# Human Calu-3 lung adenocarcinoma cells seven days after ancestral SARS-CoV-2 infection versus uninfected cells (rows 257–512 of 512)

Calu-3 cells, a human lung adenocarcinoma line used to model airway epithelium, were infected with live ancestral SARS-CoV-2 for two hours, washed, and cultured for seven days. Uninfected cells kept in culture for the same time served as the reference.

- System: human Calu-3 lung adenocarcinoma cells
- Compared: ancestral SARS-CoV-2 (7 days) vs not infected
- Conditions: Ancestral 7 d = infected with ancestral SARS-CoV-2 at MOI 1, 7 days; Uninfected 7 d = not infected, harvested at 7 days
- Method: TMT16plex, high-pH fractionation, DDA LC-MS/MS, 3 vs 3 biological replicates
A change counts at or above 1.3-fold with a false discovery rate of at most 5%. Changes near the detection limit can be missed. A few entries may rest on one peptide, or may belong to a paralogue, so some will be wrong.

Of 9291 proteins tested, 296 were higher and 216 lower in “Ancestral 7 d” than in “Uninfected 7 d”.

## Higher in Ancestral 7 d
gene_name	description	factor	consistent_replicates
CLSTN1	Calsyntenin-1	1.6x	3/3
PSMB9	Proteasome subunit beta type-9	1.6x	3/3
PSMB10	Proteasome subunit beta type-10	1.6x	3/3
GTPBP2	GTP-binding protein 2	1.6x	3/3
CYP24A1	1,25-dihydroxyvitamin D(3) 24-hydroxylase, mitochondrial	1.6x	3/3
IL4I1	L-amino-acid oxidase	1.6x	3/3
EFEMP1	EGF-containing fibulin-like extracellular matrix protein 1	1.6x	3/3
TDRD7	Tudor domain-containing protein 7	1.6x	3/3
AREG	Amphiregulin	1.6x	3/3
CLEC3B	Tetranectin	1.6x	3/3
CEACAM1	Cell adhesion molecule CEACAM1	1.6x	3/3
FBXO6	F-box only protein 6	1.6x	3/3
FOSB	Protein FosB	1.6x	3/3
NFIX	Nuclear factor 1 X-type	1.6x	3/3
THBS1	Thrombospondin-1	1.6x	3/3
SLC3A2	Amino acid transporter heavy chain SLC3A2	1.6x	3/3
VGLL3	Transcription cofactor vestigial-like protein 3	1.6x	3/3
AIPL1	Aryl-hydrocarbon-interacting protein-like 1	1.6x	3/3
DHRS9	Dehydrogenase/reductase SDR family member 9	1.6x	3/3
THEMIS2	Protein THEMIS2	1.6x	3/3
HEXIM2	Protein HEXIM2	1.6x	3/3
BTN3A1	Butyrophilin subfamily 3 member A1	1.6x	3/3
TIMP3	Metalloproteinase inhibitor 3	1.6x	3/3
RBX1	E3 ubiquitin-protein ligase RBX1	1.6x	3/3
FAM219A	Protein FAM219A	1.6x	3/3
BDNF	Neurotrophic factor BDNF precursor form	1.5x	3/3
FAM234A	Protein FAM234A	1.5x	3/3
TRANK1	TPR and ankyrin repeat-containing protein 1	1.5x	3/3
SPOCK2	Testican-2	1.5x	3/3
SEMA7A	Semaphorin-7A	1.5x	3/3
PMF1	Polyamine-modulated factor 1	1.5x	3/3
CKB	Creatine kinase B-type	1.5x	3/3
ERAP2	Endoplasmic reticulum aminopeptidase 2	1.5x	3/3
PSME2	Proteasome activator complex subunit 2	1.5x	3/3
ICAM1	Intercellular adhesion molecule 1	1.5x	3/3
MASP2	Mannan-binding lectin serine protease 2	1.5x	3/3
TLR3	Toll-like receptor 3	1.5x	3/3
TFPI	Tissue factor pathway inhibitor	1.5x	3/3
SEC16B	Protein transport protein Sec16B	1.5x	3/3
BCAM	Basal cell adhesion molecule	1.5x	3/3
MCL1	Induced myeloid leukemia cell differentiation protein Mcl-1	1.5x	3/3
UQCRH	Cytochrome b-c1 complex subunit 6, mitochondrial	1.5x	3/3
PDE3A	cGMP-inhibited 3',5'-cyclic phosphodiesterase 3A	1.5x	3/3
PHOX2B	Paired mesoderm homeobox protein 2B	1.5x	3/3
CPB2	Carboxypeptidase B2	1.5x	3/3
OGFR	Opioid growth factor receptor	1.5x	3/3
CDCP1	CUB domain-containing protein 1	1.5x	3/3
SLC7A5	Large neutral amino acids transporter small subunit 1	1.5x	3/3
R3HDM4	R3H domain-containing protein 4	1.5x	3/3
LAMB3	Laminin subunit beta-3	1.5x	3/3
SMOC1	SPARC-related modular calcium-binding protein 1	1.5x	3/3
P3H3	Prolyl 3-hydroxylase 3	1.5x	3/3
PLEKHA4	Pleckstrin homology domain-containing family A member 4	1.5x	3/3
PRSS23	Serine protease 23	1.5x	3/3
UQCR10	Cytochrome b-c1 complex subunit 9	1.5x	3/3
SEMA3B	Semaphorin-3B	1.5x	3/3
APOL6	Apolipoprotein L6	1.5x	3/3
NNMT	Nicotinamide N-methyltransferase	1.5x	3/3
PSME1	Proteasome activator complex subunit 1	1.5x	3/3
GYG1	Glycogenin-1	1.5x	3/3
RSAD2	S-adenosylmethionine-dependent nucleotide dehydratase RSAD2	1.5x	3/3
TGFBI	Transforming growth factor-beta-induced protein ig-h3	1.4x	3/3
IRF7	Interferon regulatory factor 7	1.4x	3/3
KCNH4	Voltage-gated delayed rectifier potassium channel KCNH4	1.4x	3/3
LAMA3	Laminin subunit alpha-3	1.4x	3/3
SLC1A5	Neutral amino acid transporter B(0)	1.4x	3/3
TUBB8	Tubulin beta-8 chain	1.4x	3/3
FBXL12	F-box/LRR-repeat protein 12	1.4x	3/3
STAT2	Signal transducer and activator of transcription 2	1.4x	3/3
SLC39A8	Metal cation symporter ZIP8	1.4x	3/3
HLA-E	HLA class I histocompatibility antigen, alpha chain E	1.4x	3/3
MAFF	Transcription factor MafF	1.4x	3/3
LGALS3BP	Galectin-3-binding protein	1.4x	3/3
FOSL2	Fos-related antigen 2	1.4x	3/3
SH2D4B	SH2 domain-containing protein 4B	1.4x	3/3
APOBEC3G	DNA dC->dU-editing enzyme APOBEC-3G	1.4x	3/3
LIPH	Lipase member H	1.4x	3/3
UNC93B1	Protein unc-93 homolog B1	1.4x	3/3
ENO3	Beta-enolase	1.4x	3/3
HS3ST1	Heparan sulfate glucosamine 3-O-sulfotransferase 1	1.4x	3/3
ERAP1	Endoplasmic reticulum aminopeptidase 1	1.4x	3/3
ADAR	Double-stranded RNA-specific adenosine deaminase	1.4x	3/3
COL12A1	Collagen alpha-1(XII) chain	1.4x	3/3
CYP2J2	Cytochrome P450 2J2	1.4x	3/3
NTHL1	Endonuclease III-like protein 1	1.4x	3/3
CMTR1	Cap-specific mRNA (nucleoside-2'-O-)-methyltransferase 1	1.4x	3/3
VAMP5	Vesicle-associated membrane protein 5	1.4x	3/3
TIMM17A	Mitochondrial import inner membrane translocase subunit Tim17-A	1.4x	3/3
SREK1IP1	Protein SREK1IP1	1.4x	3/3
SLC43A3	Equilibrative nucleobase transporter 1	1.4x	3/3
PVR	Poliovirus receptor	1.4x	3/3
ITGA5	Integrin alpha-5	1.4x	3/3
COL22A1	Collagen alpha-1(XXII) chain	1.4x	3/3
HSPG2	Basement membrane-specific heparan sulfate proteoglycan core protein	1.4x	3/3
TAGLN	Transgelin	1.4x	3/3
CCN2	CCN family member 2	1.4x	3/3
FILIP1L	Filamin A-interacting protein 1-like	1.4x	3/3
MRPS28	Small ribosomal subunit protein bS1m	1.4x	3/3
RNF31	E3 ubiquitin-protein ligase RNF31	1.4x	3/3
LRP2	Low-density lipoprotein receptor-related protein 2	1.4x	3/3
TMEM35B	Transmembrane protein 35B	1.4x	3/3
VWA1	von Willebrand factor A domain-containing protein 1	1.4x	3/3
RNF223	RING finger protein 223	1.4x	3/3
EHD4	EH domain-containing protein 4	1.4x	3/3
AMD1	S-adenosylmethionine decarboxylase proenzyme	1.4x	3/3
NRP1	Neuropilin-1	1.4x	3/3
GNB2	Guanine nucleotide-binding protein G(I)/G(S)/G(T) subunit beta-2	1.4x	3/3
L1CAM	Neural cell adhesion molecule L1	1.4x	3/3
SLFN5	Schlafen family member 5	1.4x	3/3
CASP7	Caspase-7	1.4x	3/3
NID1	Nidogen-1	1.4x	3/3
WDR74	WD repeat-containing protein 74	1.4x	3/3
CD81	CD81 antigen	1.4x	3/3
H1-10	Histone H1.10	1.4x	3/3
CADM4	Cell adhesion molecule 4	1.4x	3/3
PLPP6	Polyisoprenoid diphosphate/phosphate phosphohydrolase PLPP6	1.4x	3/3
RPP25L	Ribonuclease P protein subunit p25-like protein	1.4x	3/3
EPHA2	Ephrin type-A receptor 2	1.3x	3/3
SUCO	SUN domain-containing ossification factor	1.3x	3/3
NT5E	5'-nucleotidase	1.3x	3/3
OSMR	Oncostatin-M-specific receptor subunit beta	1.3x	3/3
DUSP4	Dual specificity protein phosphatase 4	1.3x	3/3
TRIM14	Tripartite motif-containing protein 14	1.3x	3/3
H2BC26	Histone H2B type 3-B	1.3x	3/3
MMTAG2	Multiple myeloma tumor-associated protein 2	1.3x	3/3
PRSS22	Brain-specific serine protease 4	1.3x	3/3
PARP12	Protein mono-ADP-ribosyltransferase PARP12	1.3x	3/3
SCARB1	Scavenger receptor class B member 1	1.3x	3/3
GNL3	Guanine nucleotide-binding protein-like 3	1.3x	3/3
CD47	Leukocyte surface antigen CD47	1.3x	3/3
PLOD1	Procollagen-lysine,2-oxoglutarate 5-dioxygenase 1	1.3x	3/3
ZNF674	Zinc finger protein 674	1.3x	3/3
HEXD	Hexosaminidase D	1.3x	3/3
TMOD2	Tropomodulin-2	1.3x	3/3
PCDH1	Protocadherin-1	1.3x	3/3
FSTL1	Follistatin-related protein 1	1.3x	3/3
AGRN	Agrin	1.3x	3/3
TINAGL1	Tubulointerstitial nephritis antigen-like	1.3x	3/3
ERO1B	ERO1-like protein beta	1.3x	3/3
TSSC4	U5 small nuclear ribonucleoprotein TSSC4	1.3x	3/3
FNDC3B	Fibronectin type III domain-containing protein 3B	1.3x	3/3
TGFB2	Transforming growth factor beta-2 proprotein	1.3x	3/3
CACNA1A	Voltage-dependent P/Q-type calcium channel subunit alpha-1A	1.3x	3/3
ZC3HAV1	Zinc finger CCCH-type antiviral protein 1	1.3x	3/3
CDH3	Cadherin-3	1.3x	3/3
CISD3	CDGSH iron-sulfur domain-containing protein 3, mitochondrial	1.3x	3/3
CD99L2	CD99 antigen-like protein 2	1.3x	3/3
KCNAB2	Voltage-gated potassium channel subunit beta-2	1.3x	3/3
SLC2A13	Proton myo-inositol cotransporter	1.3x	3/3
ADGRG1	Adhesion G-protein coupled receptor G1	1.3x	3/3
SPIRE1	Protein spire homolog 1	1.3x	3/3
ZCCHC3	Zinc finger CCHC domain-containing protein 3	1.3x	3/3
RASAL2	Ras GTPase-activating protein nGAP	1.3x	3/3
NOMO3	BOS complex subunit NOMO3	1.3x	3/3
ITGA2	Integrin alpha-2	1.3x	3/3
GRPEL2	GrpE protein homolog 2, mitochondrial	1.3x	3/3
VASN	Vasorin	1.3x	3/3
ARK2N	Protein ARK2N	1.3x	3/3
CD274	Programmed cell death 1 ligand 1	1.3x	3/3
SCNM1	Sodium channel modifier 1	1.3x	3/3
ABCD1	ATP-binding cassette sub-family D member 1	1.3x	3/3
BCL3	B-cell lymphoma 3 protein	1.3x	3/3
CISD1	CDGSH iron-sulfur domain-containing protein 1	1.3x	3/3
MYDGF	Myeloid-derived growth factor	1.3x	3/3
PRNP	Major prion protein	1.3x	3/3
ANGPTL4	Angiopoietin-related protein 4	1.3x	3/3
PTK2B	Protein-tyrosine kinase 2-beta	1.3x	3/3
TNNC1	Troponin C, slow skeletal and cardiac muscles	1.3x	3/3

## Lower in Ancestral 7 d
symbol	protein_name	factor	consistent_replicates
CMIP	C-Maf-inducing protein	1.4x	3/3
FAM110C	Protein FAM110C	1.4x	3/3
NDRG2	Protein NDRG2	1.4x	3/3
ANXA10	Annexin A10	1.4x	3/3
PSMB5	Proteasome subunit beta type-5	1.4x	3/3
CCDC191	Coiled-coil domain-containing protein 191	1.4x	3/3
USH1C	Harmonin	1.4x	3/3
MAPRE2	Microtubule-associated protein RP/EB family member 2	1.4x	3/3
MAPT	Microtubule-associated protein tau	1.4x	3/3
MAP2K6	Dual specificity mitogen-activated protein kinase kinase 6	1.4x	3/3
ENDOG	Endonuclease G, mitochondrial	1.4x	3/3
CLDN10	Claudin-10	1.4x	3/3
CEP55	Centrosomal protein of 55 kDa	1.4x	3/3
ID1	DNA-binding protein inhibitor ID-1	1.4x	3/3
TRPV4	Transient receptor potential cation channel subfamily V member 4	1.4x	3/3
GSN	Gelsolin	1.4x	3/3
DHFR	Dihydrofolate reductase	1.4x	3/3
DEPDC1B	DEP domain-containing protein 1B	1.3x	3/3
SYNE2	Nesprin-2	1.3x	3/3
MYO1D	Unconventional myosin-Id	1.3x	3/3
AAMDC	Mth938 domain-containing protein	1.3x	3/3
CTNND2	Catenin delta-2	1.3x	3/3
RCAN3	Calcipressin-3	1.3x	3/3
CAMKMT	Calmodulin-lysine N-methyltransferase	1.3x	3/3
FAAH2	Fatty-acid amide hydrolase 2	1.3x	3/3
MCF2L	Guanine nucleotide exchange factor DBS	1.3x	3/3
ANXA4	Annexin A4	1.3x	3/3
VPS13C	Intermembrane lipid transfer protein VPS13C	1.3x	3/3
LGALS3	Galectin-3	1.3x	3/3
ZDHHC13	Palmitoyltransferase ZDHHC13	1.3x	3/3
SLC3A1	Amino acid transporter heavy chain SLC3A1	1.3x	3/3
SMYD3	Histone-lysine N-methyltransferase SMYD3	1.3x	3/3
CPD	Carboxypeptidase D	1.3x	3/3
SS18	Protein SSXT	1.3x	3/3
SUMF1	Formylglycine-generating enzyme	1.3x	3/3
MTURN	Maturin	1.3x	3/3
GALC	Galactocerebrosidase	1.3x	3/3
PSRC1	Proline/serine-rich coiled-coil protein 1	1.3x	3/3
HOMER2	Homer protein homolog 2	1.3x	3/3
CTDSPL	CTD small phosphatase-like protein	1.3x	3/3
PJA1	E3 ubiquitin-protein ligase Praja-1	1.3x	3/3
DYNC2H1	Cytoplasmic dynein 2 heavy chain 1	1.3x	3/3
ARRB1	Beta-arrestin-1	1.3x	3/3
SPA17	Sperm surface protein Sp17	1.3x	3/3
PTP4A2	Protein tyrosine phosphatase type IVA 2	1.3x	3/3
ASAH1	Acid ceramidase	1.3x	3/3
ALG3	Dol-P-Man:Man(5)GlcNAc(2)-PP-Dol alpha-1,3-mannosyltransferase	1.3x	3/3
SH3GL2	Endophilin-A1	1.3x	3/3
ARL4C	ADP-ribosylation factor-like protein 4C	1.3x	3/3
CLIC6	Chloride intracellular channel protein 6	1.3x	3/3
IDI1	Isopentenyl-diphosphate Delta-isomerase 1	1.3x	3/3
OCC1	Overexpressed in colon carcinoma 1 protein	1.3x	3/3
FBXL2	F-box/LRR-repeat protein 2	1.3x	3/3
FAR2	Fatty acyl-CoA reductase 2	1.3x	3/3
GPSM2	G-protein-signaling modulator 2	1.3x	3/3
ATP5PF	ATP synthase peripheral stalk subunit F6, mitochondrial	1.3x	3/3
RNF128	E3 ubiquitin-protein ligase RNF128	1.3x	3/3
CLYBL	Citramalyl-CoA lyase, mitochondrial	1.3x	3/3
BCL7A	B-cell CLL/lymphoma 7 protein family member A	1.3x	3/3
CASTOR2	Cytosolic arginine sensor for mTORC1 subunit 2	1.3x	3/3
SYT13	Synaptotagmin-13	1.3x	3/3
TGOLN2	Trans-Golgi network integral membrane protein 2	1.3x	3/3
GLT8D1	Glycosyltransferase 8 domain-containing protein 1	1.3x	3/3
GGH	Gamma-glutamyl hydrolase	1.3x	3/3
SCD	Stearoyl-CoA desaturase	1.3x	3/3
TMCO3	Transmembrane and coiled-coil domain-containing protein 3	1.3x	3/3
RAB3D	Ras-related protein Rab-3D	1.3x	3/3
FADS2	Acyl-CoA 6-desaturase	1.3x	3/3
STAU2	Double-stranded RNA-binding protein Staufen homolog 2	1.3x	3/3
MAOA	Amine oxidase [flavin-containing] A	1.3x	3/3
MGST3	Glutathione S-transferase 3, mitochondrial	1.3x	3/3
MROH1	Maestro heat-like repeat-containing protein family member 1	1.3x	3/3
ETNK1	Ethanolamine kinase 1	1.3x	3/3
LAMTOR3	Ragulator complex protein LAMTOR3	1.3x	3/3
LHPP	Phospholysine phosphohistidine inorganic pyrophosphate phosphatase	1.3x	3/3
RNF14	E3 ubiquitin-protein ligase RNF14	1.3x	3/3
SEC14L3	SEC14-like protein 3	1.3x	3/3
MDP1	Magnesium-dependent phosphatase 1	1.3x	3/3
CRACD	Capping protein-inhibiting regulator of actin dynamics	1.3x	3/3
SCIN	Scinderin	1.3x	3/3
IFT122	Intraflagellar transport protein 122 homolog	1.3x	3/3
FIS1	Mitochondrial fission 1 protein	1.3x	3/3
NQO1	NAD(P)H dehydrogenase [quinone] 1	1.3x	3/3
WBP2	WW domain-binding protein 2	1.3x	3/3
KIF20A	Kinesin-like protein KIF20A	1.3x	3/3
SYTL2	Synaptotagmin-like protein 2	1.3x	3/3
KMT5A	N-lysine methyltransferase KMT5A	1.3x	3/3
MMP24OS	Protein MMP24OS	1.3x	3/3